== Os07g0108300 – Alanine aminotransferase 2, Oryza sativa [Q69UU3] ==

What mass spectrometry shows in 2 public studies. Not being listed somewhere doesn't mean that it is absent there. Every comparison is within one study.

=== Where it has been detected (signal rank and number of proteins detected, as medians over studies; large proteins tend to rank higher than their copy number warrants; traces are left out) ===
- leaf (Oryza sativa with Schizotetranychus oryzae) [rank 120 of 510 (1 study)]
- shoot [rank 690 of 4300 (1 study)]
- shoot (Oryza sativa with Rhizoctonia solani) [rank 700 of 4300 (1 study)]